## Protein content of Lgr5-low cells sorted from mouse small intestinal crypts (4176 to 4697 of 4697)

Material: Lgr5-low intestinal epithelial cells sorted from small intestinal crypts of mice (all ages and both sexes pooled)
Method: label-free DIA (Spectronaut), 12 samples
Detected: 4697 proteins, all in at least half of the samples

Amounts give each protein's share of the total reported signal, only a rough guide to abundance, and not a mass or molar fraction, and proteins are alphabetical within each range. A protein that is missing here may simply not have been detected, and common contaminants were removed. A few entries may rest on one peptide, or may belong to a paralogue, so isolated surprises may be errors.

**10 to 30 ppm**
Atp6v1d (V-type proton ATPase subunit D)
Cfap298 (Cilia- and flagella-associated protein 298)
Oas1a (2'-5'-oligoadenylate synthase 1A)
Panx1 (Pannexin-1)
Pdlim2 (PDZ and LIM domain protein 2)
Stk3 (Serine/threonine-protein kinase 3)

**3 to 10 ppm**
Abcb10 (ATP-binding cassette sub-family B member 10, mitochondrial)
Ablim1 (Actin-binding LIM protein 1)
Acot2 (Acyl-coenzyme A thioesterase 2, mitochondrial)
Acox2 (Peroxisomal acyl-coenzyme A oxidase 2)
Afg3l1 (Mitochondrial inner membrane m-AAA protease component AFG3L1)
Agap3 (Arf-GAP with GTPase, ANK repeat and PH domain-containing protein 3)
Akap10 (A-kinase anchor protein 10, mitochondrial)
Akr1c18 (Aldo-keto reductase family 1 member C18)
Akt2 (RAC-beta serine/threonine-protein kinase)
Aktip (AKT-interacting protein)
Alox5 (Polyunsaturated fatty acid 5-lipoxygenase)
Ampd3 (AMP deaminase 3)
Anapc2 (Anaphase-promoting complex subunit 2)
Anapc5 (Anaphase-promoting complex subunit 5)
Anapc7 (Anaphase-promoting complex subunit 7)
Angel2 (Protein angel homolog 2)
Ankle2 (Ankyrin repeat and LEM domain-containing protein 2)
Antkmt (Adenine nucleotide translocase lysine N-methyltransferase)
Ap1m1 (AP-1 complex subunit mu-1)
Appl1 (DCC-interacting protein 13-alpha)
Arhgap45 (Rho GTPase-activating protein 45)
Ascc2 (Activating signal cointegrator 1 complex subunit 2)
Ascc3 (Activating signal cointegrator 1 complex subunit 3)
Asf1b (Histone chaperone ASF1B)
Atf7ip (Activating transcription factor 7-interacting protein 1)
Atp6ap1 (V-type proton ATPase subunit S1)
Atp6v1f (V-type proton ATPase subunit F)
Atxn3 (Ataxin-3)
Aurkb (Aurora kinase B)
Bach1 (Transcription regulator protein BACH1)
Basp1 (Brain acid soluble protein 1)
Baz1a (Bromodomain adjacent to zinc finger domain protein 1A)
Bcap29 (B-cell receptor-associated protein 29)
Bckdhb (2-oxoisovalerate dehydrogenase subunit beta, mitochondrial)
Bin1 (Myc box-dependent-interacting protein 1)
Bod1l (Biorientation of chromosomes in cell division protein 1-like 1)
Brat1 (Integrator complex assembly factor BRAT1)
Brd7 (Bromodomain-containing protein 7)
Casz1 (Zinc finger protein castor homolog 1)
Ccdc88c (Protein Daple)
Ccdc90b (Coiled-coil domain-containing protein 90B, mitochondrial)
Ccdc91 (Coiled-coil domain-containing protein 91)
Ccl9 (C-C motif chemokine 9)
Ccna2 (Cyclin-A2)
Ccnk (Cyclin-K)
Cd81 (CD81 antigen)
Cdc34 (Ubiquitin-conjugating enzyme E2 R1)
Cdc42bpg (Serine/threonine-protein kinase MRCK gamma)
Cdk2ap1 (Cyclin-dependent kinase 2-associated protein 1)
Cebpz (CCAAT/enhancer-binding protein zeta)
Cfb (Complement factor B)
Chm (Rab proteins geranylgeranyltransferase component A 1)
Chuk (Inhibitor of nuclear factor kappa-B kinase subunit alpha)
Ciao3 (Cytosolic iron-sulfur assembly component 3)
Cip2a (Protein CIP2A)
Clec2h (C-type lectin domain family 2 member H)
Cmtr1 (Cap-specific mRNA (nucleoside-2'-O-)-methyltransferase 1)
Coa5 (Cytochrome c oxidase assembly factor 5)
Commd4 (COMM domain-containing protein 4)
Commd8 (COMM domain-containing protein 8)
Commd9 (COMM domain-containing protein 9)
Copz2 (Coatomer subunit zeta-2)
Crebbp (Histone lysine acetyltransferase CREBBP)
Ctc1 (CST complex subunit CTC1)
Ctdspl2 (CTD small phosphatase-like protein 2)
Custos (Protein CUSTOS)
Cyb5r1 (NADH-cytochrome b5 reductase 1)
Cyp2c40 (Cytochrome P450 2C40)
Cyp2j6 (Cytochrome P450 2J6)
Dab1 (Disabled homolog 1)
Dcaf8 (DDB1- and CUL4-associated factor 8)
Dcp1a (mRNA-decapping enzyme 1A)
Dctd (Deoxycytidylate deaminase)
Ddx24 (ATP-dependent RNA helicase DDX24)
Ddx49 (Probable ATP-dependent RNA helicase DDX49)
Ddx51 (ATP-dependent RNA helicase DDX51)
Ddx52 (Probable ATP-dependent RNA helicase DDX52)
Dhrs13 (Dehydrogenase/reductase SDR family member 13)
Dhx8 (ATP-dependent RNA helicase DHX8)
Dicer1 (Endoribonuclease Dicer)
Dmac2 (Distal membrane-arm assembly complex protein 2)
Dmap1 (DNA methyltransferase 1-associated protein 1)
Dmd (Dystrophin)
Dnajc17 (DnaJ homolog subfamily C member 17)
Dnajc19 (Mitochondrial import inner membrane translocase subunit TIM14)
Dnajc5 (DnaJ homolog subfamily C member 5)
Dnmt3a (DNA (cytosine-5)-methyltransferase 3A)
Dock11 (Dedicator of cytokinesis protein 11)
Dock5 (Dedicator of cytokinesis protein 5)
Dop1b (Protein DOP1B)
Dph5 (Diphthine methyl ester synthase)
Edem3 (ER degradation-enhancing alpha-mannosidase-like protein 3)
Ehmt1 (Histone-lysine N-methyltransferase EHMT1)
Ehmt2 (Histone-lysine N-methyltransferase EHMT2)
Eif1a (Eukaryotic translation initiation factor 1A)
Eif4g3 (Eukaryotic translation initiation factor 4 gamma 3)
Eml3 (Echinoderm microtubule-associated protein-like 3)
Ep400 (E1A-binding protein p400)
Erc1 (ELKS/Rab6-interacting/CAST family member 1)
Ercc2 (General transcription and DNA repair factor IIH helicase subunit XPD)
Esf1 (ESF1 homolog)
Exoc1 (Exocyst complex component 1)
Exoc3 (Exocyst complex component 3)
Exoc3l4 (Exocyst complex component 3-like protein 4)
Ezh2 (Histone-lysine N-methyltransferase EZH2)
Fam234b (Protein FAM234B)
Fam241a (Uncharacterized protein FAM241A)
Fam83b (Protein FAM83B)
Fanci (Fanconi anemia group I protein homolog)
Fastkd2 (FAST kinase domain-containing protein 2, mitochondrial)
Fgd4 (FYVE, RhoGEF and PH domain-containing protein 4)
Fhip2a (FHF complex subunit HOOK interacting protein 2A)
Fhod1 (FH1/FH2 domain-containing protein 1)
Fiz1 (Flt3-interacting zinc finger protein 1)
Flad1 (FAD synthase)
Flna (Filamin-A)
Fn3krp (Ketosamine-3-kinase)
Fntb (Protein farnesyltransferase subunit beta)
Foxa3 (Hepatocyte nuclear factor 3-gamma)
Foxred1 (FAD-dependent oxidoreductase domain-containing protein 1)
Fpgs (Folylpolyglutamate synthase, mitochondrial)
FRRS1 (Ferric-chelate reductase 1)
Fxyd3 (FXYD domain-containing ion transport regulator 3)
Galnt10 (Polypeptide N-acetylgalactosaminyltransferase 10)
Gemin2 (Gem-associated protein 2)
Gins1 (DNA replication complex GINS protein PSF1)
Gins4 (DNA replication complex GINS protein SLD5)
Gipc1 (PDZ domain-containing protein GIPC1)
Gmnn (Geminin)
Gnpda2 (Glucosamine-6-phosphate deaminase 2)
Golga7 (Golgin subfamily A member 7)
Gramd4 (GRAM domain-containing protein 4)
Gsdmc2 (Gasdermin-C2)
Gstm6 (Glutathione S-transferase Mu 6)
Gtf2e2 (General transcription factor IIE subunit 2)
Gtf2h1 (General transcription factor IIH subunit 1)
Gtf2h3 (General transcription factor IIH subunit 3)
Gtf3c4 (General transcription factor 3C polypeptide 4)
Gtf3c5 (General transcription factor 3C polypeptide 5)
Gtpbp3 (5-taurinomethyluridine-[tRNA] synthase subunit GTPB3, mitochondrial)
Hacl1 (2-hydroxyacyl-CoA lyase 1)
Hdac4 (Histone deacetylase 4)
Heatr5a (HEAT repeat-containing protein 5A)
Heatr5b (HEAT repeat-containing protein 5B)
Heatr6 (HEAT repeat-containing protein 6)
Hgh1 (Protein HGH1 homolog)
Hsd17b7 (3-keto-steroid reductase/17-beta-hydroxysteroid dehydrogenase 7)
Ica1 (Islet cell autoantigen 1)
Ift20 (Intraflagellar transport protein 20 homolog)
Il18 (Interleukin-18)
Inava (Innate immunity activator protein)
Inip (SOSS complex subunit C)
Ints2 (Integrator complex subunit 2)
Ipo11 (Importin-11)
Ipo8 (Importin-8)
Isg15 (Ubiquitin-like protein ISG15)
Itfg1 (T-cell immunomodulatory protein)
Itpr2 (Inositol 1,4,5-trisphosphate-gated calcium channel ITPR2)
Kat8 (Histone acetyltransferase KAT8)
Kbtbd11 (Kelch repeat and BTB domain-containing protein 11)
Kcnn4 (Intermediate conductance calcium-activated potassium channel protein 4)
Kif13a (Kinesin-like protein KIF13A)
Kif15 (Kinesin-like protein KIF15)
Kif23 (Kinesin-like protein KIF23)
Kit (Mast/stem cell growth factor receptor Kit)
Klhdc4 (Kelch domain-containing protein 4)
Kti12 (Protein KTI12 homolog)
Lats1 (Serine/threonine-protein kinase LATS1)
Lig3 (DNA ligase 3)
Llph (Protein LLP homolog)
Lpin3 (Phosphatidate phosphatase LPIN3)
LRWD1 (Leucine-rich repeat and WD repeat-containing protein 1)
Lsg1 (Large subunit GTPase 1 homolog)
Lsm1 (U6 snRNA-associated Sm-like protein LSm1)
Ly75 (Lymphocyte antigen 75)
Lzts3 (Leucine zipper putative tumor suppressor 3)
Maf1 (Repressor of RNA polymerase III transcription MAF1 homolog)
Magi1 (Membrane-associated guanylate kinase, WW and PDZ domain-containing protein 1)
Magi3 (Membrane-associated guanylate kinase, WW and PDZ domain-containing protein 3)
Man2b2 (Epididymis-specific alpha-mannosidase)
Manba (Beta-mannosidase)
Marcksl1 (MARCKS-related protein)
Mboat7 (Membrane-bound acylglycerophosphatidylinositol O-acyltransferase MBOAT7)
Mbp (Myelin basic protein)
Mcl1 (Induced myeloid leukemia cell differentiation protein Mcl-1 homolog)
Mcm3ap (Germinal-center associated nuclear protein)
Mdc1 (Mediator of DNA damage checkpoint protein 1)
Meak7 (MTOR-associated protein MEAK7)
Med21 (Mediator of RNA polymerase II transcription subunit 21)
Mef2a/Mef2d/Mef2c (Myocyte-specific enhancer factor 2A)
Mep1a (Meprin A subunit alpha)
Mepce (7SK snRNA methylphosphate capping enzyme)
Mgme1 (Mitochondrial genome maintenance exonuclease 1)
Micall2 (MICAL-like protein 2)
Mkln1 (Muskelin)
Mlf2 (Myeloid leukemia factor 2)
Mlx (Max-like protein X)
Mlycd (Malonyl-CoA decarboxylase, mitochondrial)
Morf4l1 (Mortality factor 4-like protein 1)
Mphosph6 (M-phase phosphoprotein 6)
Mrps18c (Small ribosomal subunit protein bS18m)
Ms4a10 (Membrane-spanning 4-domains subfamily A member 10)
Msmo1 (Methylsterol monooxygenase 1)
mt-Co3 (Cytochrome c oxidase subunit 3)
Mtm1 (Myotubularin)
Mtrf1l (Peptide chain release factor 1-like, mitochondrial)
Muc4 (Mucin-4)
Myd88 (Myeloid differentiation primary response protein MyD88)
Nbeal2 (Neurobeachin-like protein 2)
Ncapd3 (Condensin-2 complex subunit D3)
Ncor2 (Nuclear receptor corepressor 2)
Nde1/Ndel1 (Nuclear distribution protein nudE homolog 1)
Nedd1 (Protein NEDD1)
Nemf (Ribosome quality control complex subunit NEMF)
Nfkb2 (Nuclear factor NF-kappa-B p100 subunit)
Ngef (Ephexin-1)
Nherf4 (Na(+)/H(+) exchange regulatory cofactor NHE-RF4)
Nipbl (Nipped-B-like protein)
Noc3l (Nucleolar complex protein 3 homolog)
Noc4l (Nucleolar complex protein 4 homolog)
Nol10 (Nucleolar protein 10)
Nop9 (Nucleolar protein 9)
Nos2 (Nitric oxide synthase, inducible)
Noxa1 (NADPH oxidase activator 1)
Npl (N-acetylneuraminate lyase)
Nptn (Neuroplastin)
Nsmce3 (Non-structural maintenance of chromosomes element 3 homolog)
Nsrp1 (Nuclear speckle splicing regulatory protein 1)
Nsun5 (28S rRNA (cytosine-C(5))-methyltransferase)
Nt5c2 (Cytosolic purine 5'-nucleotidase)
Nub1 (NEDD8 ultimate buster 1)
Nudt13 (NAD(P)H pyrophosphatase NUDT13, mitochondrial)
Nup188 (Nucleoporin NUP188)
Ogfod1 (Prolyl 3-hydroxylase OGFOD1)
Optn (Optineurin)
Osbpl10 (Oxysterol-binding protein-related protein 10)
P01638 (Ig kappa chain V-V region L6)
P01843 (Ig lambda-1 chain C region)
Paxbp1 (PAX3- and PAX7-binding protein 1)
Pbxip1 (Pre-B-cell leukemia transcription factor-interacting protein 1)
Pcid2 (PCI domain-containing protein 2)
Pcif1 (mRNA (2'-O-methyladenosine-N(6)-)-methyltransferase)
Pde2a (cGMP-dependent 3',5'-cyclic phosphodiesterase)
Pex13 (Peroxisomal membrane protein PEX13)
Pex16 (Peroxisomal membrane protein PEX16)
Pfkfb2 (6-phosphofructo-2-kinase/fructose-2,6-bisphosphatase 2)
Pheta1 (Sesquipedalian-1)
Phf8 (Histone lysine demethylase PHF8)
Phldb1 (Pleckstrin homology-like domain family B member 1)
Pias1 (E3 SUMO-protein ligase PIAS1)
Pick1 (PRKCA-binding protein)
Pign (GPI ethanolamine phosphate transferase 1)
Pik3r4 (Phosphoinositide 3-kinase regulatory subunit 4)
Pkig (cAMP-dependent protein kinase inhibitor gamma)
Plek2 (Pleckstrin-2)
Pmf1 (Polyamine-modulated factor 1)
Poglut1 (Protein O-glucosyltransferase 1)
Pogz (Pogo transposable element with ZNF domain)
Polr1a (DNA-directed RNA polymerase I subunit RPA1)
Polr1b (DNA-directed RNA polymerase I subunit RPA2)
Polr1e (DNA-directed RNA polymerase I subunit RPA49)
Polr1g (DNA-directed RNA polymerase I subunit RPA34)
Pom121 (Nuclear envelope pore membrane protein POM 121)
Ppfibp2 (Liprin-beta-2)
Ppt2 (Lysosomal thioesterase PPT2)
Ppwd1 (Peptidylprolyl isomerase domain and WD repeat-containing protein 1)
Prkab1 (5'-AMP-activated protein kinase subunit beta-1)
Prkacb (cAMP-dependent protein kinase catalytic subunit beta)
Prorp (Mitochondrial ribonuclease P catalytic subunit)
Prpf18 (Pre-mRNA-splicing factor 18)
Prrc2b (Protein PRRC2B)
Psme4 (Proteasome activator complex subunit 4)
Psmg4 (Proteasome assembly chaperone 4)
Ptprf (Receptor-type tyrosine-protein phosphatase F)
Pum2 (Pumilio homolog 2)
Pus10 (tRNA pseudouridine synthase Pus10)
Pxk (PX domain-containing protein kinase-like protein)
Q8K039 (Uncharacterized protein KIAA1143 homolog)
Q9CQ90 (Uncharacterized protein C9orf85 homolog)
Q9CYI0 (Protein Njmu-R1)
Q9CYS6 (Uncharacterized protein C2orf72 homolog)
Q9D937 (Uncharacterized protein C11orf98 homolog)
Qrich1 (Transcriptional regulator QRICH1)
Rab3gap1 (Rab3 GTPase-activating protein catalytic subunit)
Rab4a (Ras-related protein Rab-4A)
Rabgap1 (Rab GTPase-activating protein 1)
Ralbp1 (RalA-binding protein 1)
Ralgapb (Ral GTPase-activating protein subunit beta)
Rbbp9 (Serine hydrolase RBBP9)
Rbm19 (Probable RNA-binding protein 19)
Rbm27 (RNA-binding protein 27)
Rbm28 (RNA-binding protein 28)
Rbm38 (RNA-binding protein 38)
Reps1/Reps2 (RalBP1-associated Eps domain-containing protein 1)
Retreg2 (Reticulophagy regulator 2)
Rgs3 (Regulator of G-protein signaling 3)
Ring1 (E3 ubiquitin-protein ligase RING1)
Riox1 (Ribosomal oxygenase 1)
Riox2 (Ribosomal oxygenase 2)
Rnase1 (Ribonuclease pancreatic)
Rnaseh2c (Ribonuclease H2 subunit C)
Rnaset2 (Ribonuclease T2)
Rnf114 (E3 ubiquitin-protein ligase RNF114)
Rnf31 (E3 ubiquitin-protein ligase RNF31)
rp9 (Retinitis pigmentosa 9 protein homolog)
Rpp38 (Ribonuclease P protein subunit p38)
Rptor (Regulatory-associated protein of mTOR)
Rtkn (Rhotekin)
Rufy3 (Protein RUFY3)
Rxra (Retinoic acid receptor RXR-alpha)
Rybp (RING1 and YY1-binding protein)
Samd9l (Sterile alpha motif domain-containing protein 9-like)
Sap130 (Histone deacetylase complex subunit SAP130)
Saysd1 (SAYSvFN domain-containing protein 1)
Sbf1 (Myotubularin-related protein 5)
Scg2 (Secretogranin-2)
Scg3 (Secretogranin-3)
Sdf2 (Stromal cell-derived factor 2)
Sdhaf1 (Succinate dehydrogenase assembly factor 1, mitochondrial)
Sec16b (Protein transport protein Sec16B)
Septin8 (Septin-8)
Sgf29 (SAGA-associated factor 29)
Sh2d7 (SH2 domain-containing protein 7)
Sh3rf1 (E3 ubiquitin-protein ligase SH3RF1)
Sharpin (Sharpin)
Sin3b (Paired amphipathic helix protein Sin3b)
Slain2 (SLAIN motif-containing protein 2)
Slc1a3 (Excitatory amino acid transporter 1)
Slc1a4 (Neutral amino acid transporter A)
Slc25a42 (Mitochondrial coenzyme A transporter SLC25A42)
Slc30a5 (Proton-coupled zinc antiporter SLC30A5)
Slc38a10 (Solute carrier family 38 member 10)
Slc4a7 (Sodium bicarbonate cotransporter 3)
Slc6a6 (Sodium- and chloride-dependent taurine transporter)
Slc9a3 (Sodium/hydrogen exchanger 3)
Smarcad1 (SWI/SNF-related matrix-associated actin-dependent regulator of chromatin subfamily A containing DEAD/H box 1)
Smc6 (Structural maintenance of chromosomes protein 6)
Smg1 (Serine/threonine-protein kinase SMG1)
Smg6 (Telomerase-binding protein EST1A)
Sms (Spermine synthase)
Smyd2 (N-lysine methyltransferase SMYD2)
Snx15 (Sorting nexin-15)
Snx18 (Sorting nexin-18)
Sorbs1 (Sorbin and SH3 domain-containing protein 1)
Sp1 (Transcription factor Sp1)
Sp3 (Transcription factor Sp3)
Spag9 (C-Jun-amino-terminal kinase-interacting protein 4)
Specc1l (Cytospin-A)
Spen (Msx2-interacting protein)
Spryd4 (SPRY domain-containing protein 4)
Srfbp1 (Serum response factor-binding protein 1)
Stard4 (StAR-related lipid transfer protein 4)
Stat6 (Signal transducer and transcription activator 6)
Steep1 (STING ER exit protein)
Stim2 (Stromal interaction molecule 2)
Stk4 (Serine/threonine-protein kinase 4)
Stom (Stomatin)
Stxbp5 (Syntaxin-binding protein 5)
Sugp1 (SURP and G-patch domain-containing protein 1)
Sumf2 (Inactive C-alpha-formylglycine-generating enzyme 2)
Sun1 (SUN domain-containing protein 1)
Tab2 (TGF-beta-activated kinase 1 and MAP3K7-binding protein 2)
Taf6 (Transcription initiation factor TFIID subunit 6)
Taf7 (Transcription initiation factor TFIID subunit 7)
Tarbp2 (RISC-loading complex subunit TARBP2)
Tbcel (Tubulin-specific chaperone cofactor E-like protein)
Tbx3 (T-box transcription factor TBX3)
Tex10 (Testis-expressed protein 10)
Tfb1m (Dimethyladenosine transferase 1, mitochondrial)
Tia1 (Cytotoxic granule associated RNA binding protein TIA1)
Timeless (Protein timeless homolog)
Timm17a (Mitochondrial import inner membrane translocase subunit Tim17-A)
Timm29 (Mitochondrial import inner membrane translocase subunit Tim29)
Timmdc1 (Complex I assembly factor TIMMDC1, mitochondrial)
Tm6sf2 (Transmembrane 6 superfamily member 2)
Tmed1 (Transmembrane emp24 domain-containing protein 1)
Tmem102 (Transmembrane protein 102)
Tmem126b (Complex I assembly factor TMEM126B, mitochondrial)
Tmem176b (Transmembrane protein 176B)
Tmem258 (Dolichyl-diphosphooligosaccharide--protein glycosyltransferase subunit TMEM258)
Tmem41b (Transmembrane protein 41B)
Tmx4 (Thioredoxin-related transmembrane protein 4)
Tnpo2 (Transportin-2)
Tnrc6b (Trinucleotide repeat-containing gene 6B protein)
Tom1l2 (TOM1-like protein 2)
Tor2a (Torsin-2A)
Tox4 (TOX high mobility group box family member 4)
Tpd52l1 (Tumor protein D53)
Tppp (Tubulin polymerization-promoting protein)
Tprg1l (Tumor protein p63-regulated gene 1-like protein)
Tpx2 (Targeting protein for Xklp2)
Trappc11 (Trafficking protein particle complex subunit 11)
Trappc13 (Trafficking protein particle complex subunit 13)
Trappc6b (Trafficking protein particle complex subunit 6B)
Trim16 (Tripartite motif-containing protein 16)
Trim33 (E3 ubiquitin-protein ligase TRIM33)
Triobp (TRIO and F-actin-binding protein)
Trir (Telomerase RNA component interacting RNase)
Trmt1l (tRNA (guanine(27)-N(2))-dimethyltransferase)
Trrap (Transformation/transcription domain-associated protein)
Ttc33 (Tetratricopeptide repeat protein 33)
Ttc5 (Tetratricopeptide repeat protein 5)
Ttr (Transthyretin)
Tut1 (Speckle targeted PIP5K1A-regulated poly(A) polymerase)
Tut7 (Terminal uridylyltransferase 7)
Txlng (Gamma-taxilin)
Txndc15 (Thioredoxin domain-containing protein 15)
Txnrd3 (Thioredoxin reductase 3)
Tyw1 (S-adenosyl-L-methionine-dependent tRNA 4-demethylwyosine synthase TYW1)
Ube2z (Ubiquitin-conjugating enzyme E2 Z)
Ube3c (Ubiquitin-protein ligase E3C)
Ubl7 (Ubiquitin-like protein 7)
Ubr7 (Putative E3 ubiquitin-protein ligase UBR7)
Ubxn6 (UBX domain-containing protein 6)
Uckl1 (Uridine-cytidine kinase-like 1)
Ugt1a2 (UDP-glucuronosyltransferase 1-2)
Ugt2b17 (UDP-glucuronosyltransferase 2B17)
Unk (RING finger protein unkempt homolog)
Uqcc2 (Ubiquinol-cytochrome c reductase complex assembly factor 2)
Uqcc3 (Ubiquinol-cytochrome-c reductase complex assembly factor 3)
Usp33 (Ubiquitin carboxyl-terminal hydrolase 33)
Usp48 (Ubiquitin carboxyl-terminal hydrolase 48)
Usp8 (Ubiquitin carboxyl-terminal hydrolase 8)
Utp14a (U3 small nucleolar RNA-associated protein 14 homolog A)
Vipas39 (Spermatogenesis-defective protein 39 homolog)
Virma (Protein virilizer homolog)
Vps13a (Intermembrane lipid transfer protein VPS13A)
Vps13c (Intermembrane lipid transfer protein VPS13C)
Vps16 (Vacuolar protein sorting-associated protein 16 homolog)
Vps35l (VPS35 endosomal protein-sorting factor-like)
Vps41 (Vacuolar protein sorting-associated protein 41 homolog)
Vps50 (Syndetin)
Vti1a (Vesicle transport through interaction with t-SNAREs homolog 1A)
Washc2 (WASH complex subunit 2)
Washc4 (WASH complex subunit 4)
Wdr33 (pre-mRNA 3' end processing protein WDR33)
Xrn1 (5'-3' exoribonuclease 1)
Yipf2 (Protein YIPF2)
Yipf6 (Protein YIPF6)
Ythdc1 (YTH domain-containing protein 1)
Zdhhc3 (Palmitoyltransferase ZDHHC3)
Zdhhc5 (Palmitoyltransferase ZDHHC5)
Zfpl1 (Zinc finger protein-like 1)
Zhx3 (Zinc fingers and homeoboxes protein 3)
Znf280c (Zinc finger protein 280C)
Znf512 (Zinc finger protein 512)
Znf787 (Zinc finger protein 787)
Znfx1 (NFX1-type zinc finger-containing protein 1)
Zng1 (Zinc-regulated GTPase metalloprotein activator 1)

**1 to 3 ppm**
Abhd2 (Monoacylglycerol lipase ABHD2)
Abl1 (Tyrosine-protein kinase ABL1)
Anln (Anillin)
Anxa1 (Annexin A1)
Arhgef2 (Rho guanine nucleotide exchange factor 2)
Atm (Serine-protein kinase ATM)
Brap (BRCA1-associated protein)
Bud13 (BUD13 homolog)
Cbx2 (Chromobox protein homolog 2)
Ccnt1 (Cyclin-T1)
Cnst (Consortin)
Cry1 (Cryptochrome-1)
Cwf19l2 (CWF19-like protein 2)
Dph1 (2-(3-amino-3-carboxypropyl)histidine synthase subunit 1)
Fam111a (Serine protease FAM111A)
Fastkd5 (FAST kinase domain-containing protein 5, mitochondrial)
Fzd5 (Frizzled-5)
Grk6/Grk5 (G protein-coupled receptor kinase 6)
Gtf2h4 (General transcription factor IIH subunit 4)
Hgfac (Hepatocyte growth factor activator serine protease)
Ifrd1 (Interferon-related developmental regulator 1)
Iglc2/Iglc3 (Ig lambda-2 chain C region)
Itgav (Integrin alpha-V)
Kif20a (Kinesin-like protein KIF20A)
Kif2c (Kinesin-like protein KIF2C)
Kmt2d (Histone-lysine N-methyltransferase 2D)
Mapkapk2 (MAP kinase-activated protein kinase 2)
Mark3 (MAP/microtubule affinity-regulating kinase 3)
Med15 (Mediator of RNA polymerase II transcription subunit 15)
Mnat1 (CDK-activating kinase assembly factor MAT1)
Mpp7 (MAGUK p55 subfamily member 7)
Mtrf1 (Peptide chain release factor 1, mitochondrial)
Naa16 (N-alpha-acetyltransferase 16, NatA auxiliary subunit)
Nbea (Neurobeachin)
Nek3 (Serine/threonine-protein kinase Nek3)
Nol8 (Nucleolar protein 8)
P33monox (Putative monooxygenase p33MONOX)
Pank1 (Pantothenate kinase 1)
Pik3c3 (Phosphatidylinositol 3-kinase catalytic subunit type 3)
Q8BGC1 (UPF0489 protein C5orf22 homolog)
Rabl3 (Rab-like protein 3)
Rad9a (Cell cycle checkpoint control protein RAD9A)
Rbms2 (RNA-binding motif, single-stranded-interacting protein 2)
RO60 (RNA-binding protein Ro60)
Rpf1 (Ribosome production factor 1)
Rpp40 (Ribonuclease P protein subunit p40)
Slc12a6 (Solute carrier family 12 member 6)
Slc38a2 (Sodium-coupled neutral amino acid symporter 2)
Spast (Spastin)
Sst (Somatostatin)
Stxbp1 (Syntaxin-binding protein 1)
Sun2 (SUN domain-containing protein 2)
Svil (Supervillin)
Tax1bp1 (Tax1-binding protein 1 homolog)
Trim24 (Transcription intermediary factor 1-alpha)
Urb1 (Nucleolar pre-ribosomal-associated protein 1)
Yaf2 (YY1-associated factor 2)
Zbtb1 (Zinc finger and BTB domain-containing protein 1)

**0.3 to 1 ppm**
Bub1b (Mitotic checkpoint serine/threonine-protein kinase BUB1 beta)
Cd151 (CD151 antigen)
Cdk13 (Cyclin-dependent kinase 13)
Med24 (Mediator of RNA polymerase II transcription subunit 24)
Ptpn12 (Tyrosine-protein phosphatase non-receptor type 12)
Romo1 (Reactive oxygen species modulator 1)
Serpina1b (Alpha-1-antitrypsin 1-2)
Zkscan3 (Zinc finger protein with KRAB and SCAN domains 3)

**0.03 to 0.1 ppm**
Map3k21 (Mitogen-activated protein kinase kinase kinase 21)